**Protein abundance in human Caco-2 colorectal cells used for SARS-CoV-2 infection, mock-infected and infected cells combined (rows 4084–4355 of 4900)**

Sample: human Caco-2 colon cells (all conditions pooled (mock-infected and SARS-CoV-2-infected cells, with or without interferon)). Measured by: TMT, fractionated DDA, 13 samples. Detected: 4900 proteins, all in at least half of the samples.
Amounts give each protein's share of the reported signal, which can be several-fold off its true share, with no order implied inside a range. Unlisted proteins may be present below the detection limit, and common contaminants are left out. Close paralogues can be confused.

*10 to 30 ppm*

| gene | name |
| --- | --- |
| ABCG2 | Broad substrate specificity ATP-binding cassette transporter ABCG2 |
| ABL2 | Tyrosine-protein kinase ABL2 |
| ADO | 2-aminoethanethiol dioxygenase |
| ADPRS | ADP-ribosylhydrolase ARH3 |
| AFG2A | ATPase family gene 2 protein homolog A |
| AJUBA | LIM domain-containing protein ajuba |
| ALDH4A1 | Delta-1-pyrroline-5-carboxylate dehydrogenase, mitochondrial |
| ALG5 | Dolichyl-phosphate beta-glucosyltransferase |
| AMDHD2 | N-acetylglucosamine-6-phosphate deacetylase |
| ANKFY1 | Rabankyrin-5 |
| ANKIB1 | Ankyrin repeat and IBR domain-containing protein 1 |
| ANKRD28 | Serine/threonine-protein phosphatase 6 regulatory ankyrin repeat subunit A |
| ARFGEF1 | Brefeldin A-inhibited guanine nucleotide-exchange protein 1 |
| ARHGAP21 | Rho GTPase-activating protein 21 |
| ARHGEF10 | Rho guanine nucleotide exchange factor 10 |
| ARHGEF5/ARHGEF35 | Rho guanine nucleotide exchange factor 5 |
| ARL6IP5 | PRA1 family protein 3 |
| ARMCX3 | Armadillo repeat-containing X-linked protein 3 |
| ATF1 | Cyclic AMP-dependent transcription factor ATF-1 |
| ATG5 | Autophagy protein 5 |
| AURKB | Aurora kinase B |
| B2M | Beta-2-microglobulin |
| BAP1 | Ubiquitin carboxyl-terminal hydrolase BAP1 |
| BCL2L14 | Apoptosis facilitator Bcl-2-like protein 14 |
| BEND3 | BEN domain-containing protein 3 |
| BET1 | BET1 homolog |
| BIRC6 | Dual E2 ubiquitin-conjugating enzyme/E3 ubiquitin-protein ligase BIRC6 |
| BORCS7 | BLOC-1-related complex subunit 7 |
| BRD1 | Bromodomain-containing protein 1 |
| BRMS1L | Breast cancer metastasis-suppressor 1-like protein |
| C3 | Complement C3 |
| CAMSAP1 | Calmodulin-regulated spectrin-associated protein 1 |
| CARS2 | Probable cysteine--tRNA ligase, mitochondrial |
| CBX2 | Chromobox protein homolog 2 |
| CCDC91 | Coiled-coil domain-containing protein 91 |
| CCNA2 | Cyclin-A2 |
| CCNH | Cyclin-H |
| CD151 | CD151 antigen |
| CDC16 | Cell division cycle protein 16 homolog |
| CDC26 | Anaphase-promoting complex subunit CDC26 |
| CDCA8 | Borealin |
| CENATAC | Centrosomal AT-AC splicing factor |
| CENPB | Major centromere autoantigen B |
| CGNL1 | Cingulin-like protein 1 |
| CHEK2 | Serine/threonine-protein kinase Chk2 |
| CHST13 | Carbohydrate sulfotransferase 13 |
| CNOT11 | CCR4-NOT transcription complex subunit 11 |
| COBL | Protein cordon-bleu |
| COMMD10 | COMM domain-containing protein 10 |
| CPLX2 | Complexin-2 |
| CTDP1 | RNA polymerase II subunit A C-terminal domain phosphatase |
| CUL7 | Cullin-7 |
| CUTC | Copper homeostasis protein cutC homolog |
| CWC25 | Pre-mRNA-splicing factor CWC25 homolog |
| CYP27A1 | Sterol 26-hydroxylase, mitochondrial |
| DAGLB | Diacylglycerol lipase-beta |
| DDC | Aromatic-L-amino-acid decarboxylase |
| DDX49 | Probable ATP-dependent RNA helicase DDX49 |
| DHRS2 | Dehydrogenase/reductase SDR family member 2, mitochondrial |
| DHX33 | ATP-dependent RNA helicase DHX33 |
| DIAPH3 | Protein diaphanous homolog 3 |
| DNAH8 | Dynein axonemal heavy chain 8 |
| DNLZ | DNL-type zinc finger protein |
| DNMT3B | DNA (cytosine-5)-methyltransferase 3B |
| DPH5 | Diphthine methyl ester synthase |
| DPP7 | Dipeptidyl peptidase 2 |
| DPP9 | Dipeptidyl peptidase 9 |
| DYRK1A | Dual specificity tyrosine-phosphorylation-regulated kinase 1A |
| EIF2AK4 | eIF-2-alpha kinase GCN2 |
| EIF2B5 | Translation initiation factor eIF2B subunit epsilon |
| EMC10 | ER membrane protein complex subunit 10 |
| ERAL1 | GTPase Era, mitochondrial |
| ERBB2 | Receptor tyrosine-protein kinase erbB-2 |
| EXOC5 | Exocyst complex component 5 |
| FAM174B | Membrane protein FAM174B |
| FAM213B | Prostamide/prostaglandin F synthase |
| FAM89A | Protein FAM89A |
| FAM98C | Protein FAM98C |
| FARP1 | FERM, ARHGEF and pleckstrin domain-containing protein 1 |
| FGD3 | FYVE, RhoGEF and PH domain-containing protein 3 |
| FGD6 | FYVE, RhoGEF and PH domain-containing protein 6 |
| FHL3 | Four and a half LIM domains protein 3 |
| FOSL2 | Fos-related antigen 2 |
| FOXA1 | Hepatocyte nuclear factor 3-alpha |
| FOXP4 | Forkhead box protein P4 |
| FOXRED1 | FAD-dependent oxidoreductase domain-containing protein 1 |
| GALNT6 | Polypeptide N-acetylgalactosaminyltransferase 6 |
| GGA3 | ADP-ribosylation factor-binding protein GGA3 |
| GGT1/GGT3P/GGT2P | Glutathione hydrolase 1 proenzyme |
| GINS1 | DNA replication complex GINS protein PSF1 |
| GLA | Alpha-galactosidase A |
| GMEB2 | Glucocorticoid modulatory element-binding protein 2 |
| GRHL2 | Grainyhead-like protein 2 homolog |
| GTF3C3 | General transcription factor 3C polypeptide 3 |
| GYG1 | Glycogenin-1 |
| HACD2 | Very-long-chain (3R)-3-hydroxyacyl-CoA dehydratase 2 |
| HAUS6 | HAUS augmin-like complex subunit 6 |
| HELZ | Probable helicase with zinc finger domain |
| HIGD1A | HIG1 domain family member 1A, mitochondrial |
| HM13 | Signal peptide peptidase |
| HMG20B | SWI/SNF-related matrix-associated actin-dependent regulator of chromatin subfamily E member 1-related |
| HSF1 | Heat shock factor protein 1 |
| INTS12 | Integrator complex subunit 12 |
| INTS5 | Integrator complex subunit 5 |
| INTS6 | Integrator complex subunit 6 |
| IQSEC1 | IQ motif and SEC7 domain-containing protein 1 |
| ITGA1 | Integrin alpha-1 |
| JUNB | Transcription factor JunB |
| KALRN | Kalirin |
| KATNA1/KATNAL1 | Katanin p60 ATPase-containing subunit A1 |
| KHDC4 | KH homology domain-containing protein 4 |
| KIAA2013 | Uncharacterized protein KIAA2013 |
| KLF5 | Krueppel-like factor 5 |
| KPNA6 | Importin subunit alpha-7 |
| LACTB | Serine beta-lactamase-like protein LACTB, mitochondrial |
| LDLR | Low-density lipoprotein receptor |
| LIMD1 | LIM domain-containing protein 1 |
| LNPEP | Leucyl-cystinyl aminopeptidase |
| LPIN2 | Phosphatidate phosphatase LPIN2 |
| LRSAM1 | E3 ubiquitin-protein ligase LRSAM1 |
| MADD | MAP kinase-activating death domain protein |
| MAIP1 | m-AAA protease-interacting protein 1, mitochondrial |
| MAN1A1 | Mannosyl-oligosaccharide 1,2-alpha-mannosidase IA |
| MAN1B1 | Endoplasmic reticulum mannosyl-oligosaccharide 1,2-alpha-mannosidase |
| MAP2K7 | Dual specificity mitogen-activated protein kinase kinase 7 |
| MAPKAPK3 | MAP kinase-activated protein kinase 3 |
| MBD1 | Methyl-CpG-binding domain protein 1 |
| MEAK7 | MTOR-associated protein MEAK7 |
| MECR | Enoyl-[acyl-carrier-protein] reductase, mitochondrial |
| MED21 | Mediator of RNA polymerase II transcription subunit 21 |
| MFF | Mitochondrial fission factor |
| MGAT1 | Alpha-1,3-mannosyl-glycoprotein 2-beta-N-acetylglucosaminyltransferase |
| MGLL | Monoglyceride lipase |
| MIOS | GATOR2 complex protein MIOS |
| MKRN2 | E3 ubiquitin-protein ligase makorin-2 |
| MLST8 | Target of rapamycin complex subunit LST8 |
| MORF4L2 | Mortality factor 4-like protein 2 |
| MRM3 | rRNA methyltransferase 3, mitochondrial |
| MRPL14 | Large ribosomal subunit protein uL14m |
| MRPL48 | Large ribosomal subunit protein mL48 |
| MTFR1 | Mitochondrial fission regulator 1 |
| MTMR10 | Myotubularin-related protein 10 |
| MYD88 | Myeloid differentiation primary response protein MyD88 |
| MYLK | Myosin light chain kinase, smooth muscle |
| NAA35 | N-alpha-acetyltransferase 35, NatC auxiliary subunit |
| NACC1 | Nucleus accumbens-associated protein 1 |
| NAGA | Alpha-N-acetylgalactosaminidase |
| NAGPA | N-acetylglucosamine-1-phosphodiester alpha-N-acetylglucosaminidase |
| NBAS | NBAS subunit of NRZ tethering complex |
| NCBP2 | Nuclear cap-binding protein subunit 2 |
| NCKIPSD | NCK-interacting protein with SH3 domain |
| NDUFA6 | NADH dehydrogenase [ubiquinone] 1 alpha subcomplex subunit 6 |
| NMNAT1 | Nicotinamide/nicotinic acid mononucleotide adenylyltransferase 1 |
| NMT2 | Glycylpeptide N-tetradecanoyltransferase 2 |
| NOC4L | Nucleolar complex protein 4 homolog |
| NQO1 | NAD(P)H dehydrogenase [quinone] 1 |
| NUDT2 | Bis(5'-nucleosyl)-tetraphosphatase [asymmetrical] |
| NUF2 | Kinetochore protein Nuf2 |
| NUFIP1 | FMR1-interacting protein NUFIP1 |
| OAS3 | 2'-5'-oligoadenylate synthase 3 |
| OBSL1 | Obscurin-like protein 1 |
| ODR4 | Protein odr-4 homolog |
| OSBPL11 | Oxysterol-binding protein-related protein 11 |
| OTUD4 | OTU domain-containing protein 4 |
| OTUD5 | OTU domain-containing protein 5 |
| OXA1L | Mitochondrial inner membrane protein OXA1L |
| PARG | Poly(ADP-ribose) glycohydrolase |
| PBX1/PBX2 | Pre-B-cell leukemia transcription factor 1 |
| PHACTR4 | Phosphatase and actin regulator 4 |
| PHAX | Phosphorylated adapter RNA export protein |
| PHC2 | Polyhomeotic-like protein 2 |
| PI4KB | Phosphatidylinositol 4-kinase beta |
| PIK3CB | Phosphatidylinositol 4,5-bisphosphate 3-kinase catalytic subunit beta isoform |
| PIKFYVE | 1-phosphatidylinositol 3-phosphate 5-kinase |
| PLCD3 | 1-phosphatidylinositol 4,5-bisphosphate phosphodiesterase delta-3 |
| PLK1 | Serine/threonine-protein kinase PLK1 |
| PMF1 | Polyamine-modulated factor 1 |
| PMS1 | PMS1 protein homolog 1 |
| POFUT2 | GDP-fucose protein O-fucosyltransferase 2 |
| POLR1F | DNA-directed RNA polymerase I subunit RPA43 |
| PPM1F | Protein phosphatase 1F |
| PSAPL1 | Proactivator polypeptide-like 1 |
| PSMG3 | Proteasome assembly chaperone 3 |
| PSTPIP2 | Proline-serine-threonine phosphatase-interacting protein 2 |
| PTPRF | Receptor-type tyrosine-protein phosphatase F |
| PYGO2 | Pygopus homolog 2 |
| R3HDM1 | R3H domain-containing protein 1 |
| RABEP1 | Rab GTPase-binding effector protein 1 |
| RABIF | Guanine nucleotide exchange factor MSS4 |
| RAD23A | UV excision repair protein RAD23 homolog A |
| RAD9A | Cell cycle checkpoint control protein RAD9A |
| RAF1 | RAF proto-oncogene serine/threonine-protein kinase |
| RAMAC/RAMACL | RNA guanine-N7 methyltransferase activating subunit |
| RAPGEF1 | Rap guanine nucleotide exchange factor 1 |
| RAPGEF6 | Rap guanine nucleotide exchange factor 6 |
| RASSF7 | Ras association domain-containing protein 7 |
| RBKS | Ribokinase |
| RBM12B | RNA-binding protein 12B |
| RCHY1 | RING finger and CHY zinc finger domain-containing protein 1 |
| RDH10 | Retinol dehydrogenase 10 |
| RGPD8/RGPD5 | RANBP2-like and GRIP domain-containing protein 8 |
| RNASEH1 | Ribonuclease H1 |
| ROMO1 | Reactive oxygen species modulator 1 |
| RPP25L | Ribonuclease P protein subunit p25-like protein |
| RPS6KB2 | Ribosomal protein S6 kinase beta-2 |
| SAC3D1 | SAC3 domain-containing protein 1 |
| SCAMP1 | Secretory carrier-associated membrane protein 1 |
| SEC24D | Protein transport protein Sec24D |
| SETD1A | Histone-lysine N-methyltransferase SETD1A |
| SFXN4 | Sideroflexin-4 |
| SIK3 | Serine/threonine-protein kinase SIK3 |
| SIRPA/SIRPB1 | Tyrosine-protein phosphatase non-receptor type substrate 1 |
| SKA1 | SKA complex subunit 1 |
| SLBP | Histone RNA hairpin-binding protein |
| SLC20A1 | Sodium-dependent phosphate transporter 1 |
| SMG9 | Nonsense-mediated mRNA decay factor SMG9 |
| SNUPN | Snurportin-1 |
| SPEN | Msx2-interacting protein |
| STAM2 | Signal transducing adapter molecule 2 |
| STK10 | Serine/threonine-protein kinase 10 |
| STX10 | Syntaxin-10 |
| SUMO3 | Small ubiquitin-related modifier 3 |
| SUV39H2 | Histone-lysine N-methyltransferase SUV39H2 |
| SYF2 | Pre-mRNA-splicing factor SYF2 |
| TAOK1 | Serine/threonine-protein kinase TAO1 |
| TBCEL | Tubulin-specific chaperone cofactor E-like protein |
| TMEM11 | Transmembrane protein 11, mitochondrial |
| TMSB15B/TMSB15A | Thymosin beta-15B |
| TNIK | TRAF2 and NCK-interacting protein kinase |
| TOM1L2 | TOM1-like protein 2 |
| TONSL | Tonsoku-like protein |
| TOX4 | TOX high mobility group box family member 4 |
| TPRN | Taperin |
| TRAFD1 | TRAF-type zinc finger domain-containing protein 1 |
| TRAPPC1 | Trafficking protein particle complex subunit 1 |
| TRAPPC3 | Trafficking protein particle complex subunit 3 |
| TRMT1 | tRNA (guanine(26)-N(2))-dimethyltransferase |
| TRMT5 | tRNA (guanine(37)-N(1))-methyltransferase |
| TTF2 | Transcription termination factor 2 |
| UBAC1 | Ubiquitin-associated domain-containing protein 1 |
| UBAP1 | Ubiquitin-associated protein 1 |
| UBE2E2/UBE2E3 | Ubiquitin-conjugating enzyme E2 E2 |
| UBR2 | E3 ubiquitin-protein ligase UBR2 |
| VTI1A | Vesicle transport through interaction with t-SNAREs homolog 1A |
| WDR44 | WD repeat-containing protein 44 |
| WDR76 | WD repeat-containing protein 76 |
| WDR83 | WD repeat domain-containing protein 83 |
| XPA | DNA repair protein complementing XP-A cells |
| YBX2 | Y-box-binding protein 2 |
| ZCCHC17 | Zinc finger CCHC domain-containing protein 17 |
| ZCCHC9 | Zinc finger CCHC domain-containing protein 9 |
| ZCRB1 | Zinc finger CCHC-type and RNA-binding motif-containing protein 1 |
| ZFP91 | E3 ubiquitin-protein ligase ZFP91 |
| ZNF143 | Zinc finger protein 143 |
| ZNF146 | Zinc finger protein OZF |
| ZNF195/ZNF713/ZNF677/… | Zinc finger protein 195 |
| ZNF24 | Zinc finger protein 24 |
| ZNF346 | Zinc finger protein 346 |
| ZNF574 | Zinc finger protein 574 |

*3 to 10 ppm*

| gene | protein |
| --- | --- |
| ALKBH6 | Probable RNA/DNA demethylase ALKBH6 |
| BCL7A/BCL7B | B-cell CLL/lymphoma 7 protein family member A |
| CASP2 | Caspase-2 |
| CHCHD5 | Coiled-coil-helix-coiled-coil-helix domain-containing protein 5 |
| EIF4ENIF1 | Eukaryotic translation initiation factor 4E transporter |
| FAH | Fumarylacetoacetase |
| HDAC7 | Histone deacetylase 7 |
| MAT1A | S-adenosylmethionine synthase isoform type-1 |
| NARF | Nuclear prelamin A recognition factor |
| PIK3R1 | Phosphatidylinositol 3-kinase regulatory subunit alpha |
| PRMT7 | Protein arginine N-methyltransferase 7 |
| SIPA1L3 | Signal-induced proliferation-associated 1-like protein 3 |
| TUFT1 | Tuftelin |